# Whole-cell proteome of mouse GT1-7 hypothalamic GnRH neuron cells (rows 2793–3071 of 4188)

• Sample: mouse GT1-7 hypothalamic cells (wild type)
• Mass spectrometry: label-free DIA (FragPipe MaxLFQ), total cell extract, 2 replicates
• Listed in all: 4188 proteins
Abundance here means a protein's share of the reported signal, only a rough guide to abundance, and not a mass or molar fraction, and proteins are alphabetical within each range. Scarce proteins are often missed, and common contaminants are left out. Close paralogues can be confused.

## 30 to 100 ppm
Gene,Protein name
Aars2,"Alanine--tRNA ligase, mitochondrial"
Aatf,Protein AATF
Abcd1,ATP-binding cassette sub-family D member 1
Abhd6,Monoacylglycerol lipase ABHD6
Abraxas2,BRISC complex subunit Abraxas 2
Acsl5,Long-chain-fatty-acid--CoA ligase 5
Adsl,Adenylosuccinate lyase
Agap3,"Arf-GAP with GTPase, ANK repeat and PH domain-containing protein 3"
Akap1,"A-kinase anchor protein 1, mitochondrial"
Amfr,E3 ubiquitin-protein ligase AMFR
Ankfy1,Rabankyrin-5
Ap1s2,AP-1 complex subunit sigma-2
Arfgap2,ADP-ribosylation factor GTPase-activating protein 2
Atf1,Cyclic AMP-dependent transcription factor ATF-1
Atg3,Ubiquitin-like-conjugating enzyme ATG3
Atp6v0c,V-type proton ATPase 16 kDa proteolipid subunit c
Atpaf1,ATP synthase mitochondrial F1 complex assembly factor 1
Atxn2,Ataxin-2
Axl,Tyrosine-protein kinase receptor UFO
Bdh2,Dehydrogenase/reductase SDR family member 6
Bola2,BolA-like protein 2
Bpnt1,"3'(2'),5'-bisphosphate nucleotidase 1"
Bud23,18S rRNA (guanine-N(7))-methyltransferase
C2cd2,C2 domain-containing protein 2
Card19,Caspase recruitment domain-containing protein 19
Carm1,Histone-arginine methyltransferase CARM1
Cars2,"Probable cysteine--tRNA ligase, mitochondrial"
Ccdc51,Mitochondrial potassium channel
Cd2bp2,CD2 antigen cytoplasmic tail-binding protein 2
Cmss1,Protein CMSS1
Cpsf1,Cleavage and polyadenylation specificity factor subunit 1
Cttnbp2nl,CTTNBP2 N-terminal-like protein
Cul3,Cullin-3
Cyth2,Cytohesin-2
Ddx24,ATP-dependent RNA helicase DDX24
Dgcr8,Microprocessor complex subunit DGCR8
Diaph1,Protein diaphanous homolog 1
Dpf2,Zinc finger protein ubi-d4
Dr1,Protein Dr1
Drg2,Developmentally-regulated GTP-binding protein 2
Dusp3,Dual specificity protein phosphatase 3
Eed,Polycomb protein EED
Ehmt2,Histone-lysine N-methyltransferase EHMT2
Eif2ak2,"Interferon-induced, double-stranded RNA-activated protein kinase"
Eif2b4,Translation initiation factor eIF2B subunit delta
Erc1,ELKS/Rab6-interacting/CAST family member 1
Exoc2,Exocyst complex component 2
Ext2,Exostosin-2
Fam3c,Protein FAM3C
Fam98a,Protein FAM98A
Fcho2,F-BAR domain only protein 2
Folr1,Folate receptor alpha
Ftsj3,pre-rRNA 2'-O-ribose RNA methyltransferase FTSJ3
Fuca2,Plasma alpha-L-fucosidase
Gatd1,Glutamine amidotransferase-like class 1 domain-containing protein 1
Gfm2,"Ribosome-releasing factor 2, mitochondrial"
Gfpt1,Glutamine--fructose-6-phosphate aminotransferase [isomerizing] 1
Gga2,ADP-ribosylation factor-binding protein GGA2
Gid8,Glucose-induced degradation protein 8 homolog
Glt8d1,Glycosyltransferase 8 domain-containing protein 1
Gltp,Glycolipid transfer protein
Gnpnat1,Glucosamine 6-phosphate N-acetyltransferase
Golga5,Golgin subfamily A member 5
Gopc,Golgi-associated PDZ and coiled-coil motif-containing protein
Gpatch8,G patch domain-containing protein 8
Gpd1l,Glycerol-3-phosphate dehydrogenase 1-like protein
Gpx4,Phospholipid hydroperoxide glutathione peroxidase GPX4
Grcc10,Protein C10
Gtf3c5,General transcription factor 3C polypeptide 5
Gyg1,Glycogenin-1
Hdhd3,Haloacid dehalogenase-like hydrolase domain-containing protein 3
Heatr3,HEAT repeat-containing protein 3
Hkdc1,Hexokinase HKDC1
Igsf3,Immunoglobulin superfamily member 3
Ints1,Integrator complex subunit 1
IntS13,Integrator complex subunit 13
Ints14,Integrator complex subunit 14
Ints4,Integrator complex subunit 4
Ist1,IST1 homolog
Jmjd6,Bifunctional arginine demethylase and lysyl-hydroxylase JMJD6
Kiaa2013,Uncharacterized protein KIAA2013
Kpna1,Importin subunit alpha-5
Las1l,Ribosomal biogenesis protein LAS1L
Lemd3,Inner nuclear membrane protein Man1
Lig3,DNA ligase 3
Lrrn4cl,LRRN4 C-terminal-like protein
Lss,Lanosterol synthase
Maff,Transcription factor MafF
Mak16,Protein MAK16 homolog
Map7d1,MAP7 domain-containing protein 1
Maz,Myc-associated zinc finger protein
Mbd2,Methyl-CpG-binding domain protein 2
Mcfd2,Multiple coagulation factor deficiency protein 2 homolog
Med12,Mediator of RNA polymerase II transcription subunit 12
Mettl16,RNA N(6)-adenosine-methyltransferase METTL16
Mob1a,MOB kinase activator 1A
Mospd1,Motile sperm domain-containing protein 1
Mrpl20,Large ribosomal subunit protein bL20m
Mrps10,Small ribosomal subunit protein uS10m
Mtnd4,NADH-ubiquinone oxidoreductase chain 4
Mvp,Major vault protein
Mycbp,c-Myc-binding protein
Naa10,N-alpha-acetyltransferase 10
Nacc1,Nucleus accumbens-associated protein 1
Nelfa,Negative elongation factor A
Nelfcd,Negative elongation factor D
Ngdn,Neuroguidin
Noa1,Nitric oxide-associated protein 1
Nol10,Nucleolar protein 10
Nop16,Nucleolar protein 16
Nsd3,Histone-lysine N-methyltransferase NSD3
Nt5c,"5'(3')-deoxyribonucleotidase, cytosolic type"
Nt5c2,Cytosolic purine 5'-nucleotidase
Nt5c3b,7-methylguanosine phosphate-specific 5'-nucleotidase
Nubpl,Iron-sulfur cluster transfer protein NUBPL
Nup210,Nuclear pore membrane glycoprotein 210
Nusap1,Nucleolar and spindle-associated protein 1
Nvl,Nuclear valosin-containing protein-like
Osbpl11,Oxysterol-binding protein-related protein 11
Osbpl9,Oxysterol-binding protein-related protein 9
Pald1,Paladin
Pde1b,"Dual specificity calcium/calmodulin-dependent 3',5'-cyclic nucleotide phosphodiesterase 1B"
Pecr,Peroxisomal trans-2-enoyl-CoA reductase
Phospho1,Phosphoethanolamine/phosphocholine phosphatase
Pi4k2a,Phosphatidylinositol 4-kinase type 2-alpha
Pign,GPI ethanolamine phosphate transferase 1
Pip4p2,"Type 2 phosphatidylinositol 4,5-bisphosphate 4-phosphatase"
Plat,Tissue-type plasminogen activator
Plpp1,Phospholipid phosphatase 1
Plscr1,Phospholipid scramblase 1
Pnpla6,Patatin-like phospholipase domain-containing protein 6
Polr1d,DNA-directed RNA polymerases I and III subunit RPAC2
Polr2g,DNA-directed RNA polymerase II subunit RPB7
Ppp1r11,E3 ubiquitin-protein ligase PPP1R11
Prcp,Lysosomal Pro-X carboxypeptidase
Prkab1,5'-AMP-activated protein kinase subunit beta-1
Ptpmt1,Phosphatidylglycerophosphatase and protein-tyrosine phosphatase 1
Rab22a,Ras-related protein Rab-22A
Rbbp5,Retinoblastoma-binding protein 5
Rbms2,"RNA-binding motif, single-stranded-interacting protein 2"
Reps1,RalBP1-associated Eps domain-containing protein 1
Retreg1,Reticulophagy regulator 1
Rmnd1,Required for meiotic nuclear division protein 1 homolog
Rnf20,E3 ubiquitin-protein ligase BRE1A
Rpap3,RNA polymerase II-associated protein 3
Rprd2,Regulation of nuclear pre-mRNA domain-containing protein 2
Rrp7a,Ribosomal RNA-processing protein 7 homolog A
Rspry1,RING finger and SPRY domain-containing protein 1
Scn7a,Sodium channel protein type 7 subunit alpha
Sdhaf2,"Succinate dehydrogenase assembly factor 2, mitochondrial"
Sec22a,Vesicle-trafficking protein SEC22a
Slc9a1,Sodium/hydrogen exchanger 1
Snca,Alpha-synuclein
Snx8,Sorting nexin-8
Spns1,Protein spinster homolog 1
Sppl2a,Signal peptide peptidase-like 2A
Spryd7,SPRY domain-containing protein 7
Srp19,Signal recognition particle 19 kDa protein
Srp54,Signal recognition particle subunit SRP54
Steep1,STING ER exit protein
Strip1,Striatin-interacting protein 1
Syngr3,Synaptogyrin-3
Taf5,Transcription initiation factor TFIID subunit 5
Them6,Protein THEM6
Tm9sf1,Transmembrane 9 superfamily member 1
Tmed5,Transmembrane emp24 domain-containing protein 5
Tmem256,Transmembrane protein 256
Tor1a,Torsin-1A
Tor3a,Torsin-3A
Tpst1,Protein-tyrosine sulfotransferase 1
Trappc13,Trafficking protein particle complex subunit 13
Trim3,Tripartite motif-containing protein 3
Trim33,E3 ubiquitin-protein ligase TRIM33
Trmt1l,tRNA (guanine(27)-N(2))-dimethyltransferase
Trnt1,"CCA tRNA nucleotidyltransferase 1, mitochondrial"
Ttyh3,Protein tweety homolog 3
Ubap2,Ubiquitin-associated protein 2
Ube2j1,Ubiquitin-conjugating enzyme E2 J1
Ube3c,Ubiquitin-protein ligase E3C
Uchl3,Ubiquitin carboxyl-terminal hydrolase isozyme L3
Uck1,Uridine-cytidine kinase 1
Ufm1,Ubiquitin-fold modifier 1
Usp30,Ubiquitin carboxyl-terminal hydrolase 30
Usp4,Ubiquitin carboxyl-terminal hydrolase 4
Usp47,Ubiquitin carboxyl-terminal hydrolase 47
Ust,Uronyl 2-sulfotransferase
Vps13a,Intermembrane lipid transfer protein VPS13A
Vps26b,Vacuolar protein sorting-associated protein 26B
Wdr45b,WD repeat domain phosphoinositide-interacting protein 3
Wwox,WW domain-containing oxidoreductase
Zcchc8,Zinc finger CCHC domain-containing protein 8
Zfx,Zinc finger X-chromosomal protein
Znf280c,Zinc finger protein 280C
Znf638,Zinc finger protein 638

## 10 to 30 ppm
Symbol,Protein name
Abcb10,"ATP-binding cassette sub-family B member 10, mitochondrial"
Abhd14b,Putative protein-lysine deacylase ABHD14B
Adgra3,Adhesion G protein-coupled receptor A3
Aldh16a1,Aldehyde dehydrogenase family 16 member A1
Ap1s1,AP-1 complex subunit sigma-1A
Arl6,ADP-ribosylation factor-like protein 6
Atp6v0a2,V-type proton ATPase 116 kDa subunit a 2
Bcap29,B-cell receptor-associated protein 29
Bcs1l,Mitochondrial chaperone BCS1
Blvra,Biliverdin reductase A
Ccnb1,G2/mitotic-specific cyclin-B1
Ccnk,Cyclin-K
Cdc23,Cell division cycle protein 23 homolog
Chmp1a,Charged multivesicular body protein 1a
Commd6,COMM domain-containing protein 6
Cp,Ceruloplasmin
Crebbp,Histone lysine acetyltransferase CREBBP
Ctdp1,RNA polymerase II subunit A C-terminal domain phosphatase
Dhodh,"Dihydroorotate dehydrogenase (quinone), mitochondrial"
Dlgap5,Disks large-associated protein 5
Dnajb4,DnaJ homolog subfamily B member 4
Eps15,Epidermal growth factor receptor substrate 15
Erbb2,Receptor tyrosine-protein kinase erbB-2
Exoc7,Exocyst complex component 7
Fosl2,Fos-related antigen 2
Grpel2,"GrpE protein homolog 2, mitochondrial"
Gtf2f1,General transcription factor IIF subunit 1
Hypk,Huntingtin-interacting protein K
Itm2b,Integral membrane protein 2B
Kif2c,Kinesin-like protein KIF2C
Klc2,Kinesin light chain 2
Lrrc40,Leucine-rich repeat-containing protein 40
Lrrc58,Leucine-rich repeat-containing protein 58
LRWD1,Leucine-rich repeat and WD repeat-containing protein 1
Map2k2,Dual specificity mitogen-activated protein kinase kinase 2
Mcat,"Malonyl-CoA-acyl carrier protein transacylase, mitochondrial"
Mcee,"Methylmalonyl-CoA epimerase, mitochondrial"
Mrps6,Small ribosomal subunit protein bS6m
Mt2,Metallothionein-2
Myo6,Unconventional myosin-VI
Nars2,Asparaginyl-tRNA synthetase
Ndufaf5,"Arginine-hydroxylase NDUFAF5, mitochondrial"
Nfkb2,Nuclear factor NF-kappa-B p100 subunit
Nfyc,Nuclear transcription factor Y subunit gamma
Nhlrc3,NHL repeat-containing protein 3
Nol9,Polynucleotide 5'-hydroxyl-kinase NOL9
Nubp2,Cytosolic Fe-S cluster assembly factor NUBP2
Nudt16l1,Tudor-interacting repair regulator protein
Otx2,Homeobox protein OTX2
P2rx4,P2X purinoceptor 4
Pam,Peptidyl-glycine alpha-amidating monooxygenase
Pef1,Peflin
Pfas,Phosphoribosylformylglycinamidine synthase
Phf10,PHD finger protein 10
Polr1c,DNA-directed RNA polymerases I and III subunit RPAC1
Ppp4c,Serine/threonine-protein phosphatase 4 catalytic subunit
Psmg4,Proteasome assembly chaperone 4
Q91V76,Ester hydrolase C11orf54 homolog
Rbm4,RNA-binding protein 4
Rcor3,REST corepressor 3
Rpp25l,Ribonuclease P protein subunit p25-like protein
Senp7,Sentrin-specific protease 7
Sipa1l1,Signal-induced proliferation-associated 1-like protein 1
Sirt2,NAD-dependent protein deacetylase sirtuin-2
Slain2,SLAIN motif-containing protein 2
Slc25a20,Mitochondrial carnitine/acylcarnitine carrier protein
Slc35e1,Solute carrier family 35 member E1
Slc7a6,Y+L amino acid transporter 2
Smad2,Mothers against decapentaplegic homolog 2
Spg21,Maspardin
Sptlc2,Serine palmitoyltransferase 2
Stat3,Signal transducer and activator of transcription 3
Stx8,Syntaxin-8
Surf1,Surfeit locus protein 1
Taf9,Transcription initiation factor TFIID subunit 9
Timm17a,Mitochondrial import inner membrane translocase subunit Tim17-A
Tox4,TOX high mobility group box family member 4
Uqcc1,Ubiquinol-cytochrome c reductase complex assembly factor 1
Usf2,Upstream stimulatory factor 2
Vps16,Vacuolar protein sorting-associated protein 16 homolog
Washc2,WASH complex subunit 2
Wipi2,WD repeat domain phosphoinositide-interacting protein 2
Xrcc5,X-ray repair cross-complementing protein 5
Xxylt1,Xyloside xylosyltransferase 1
Znrd2,Protein ZNRD2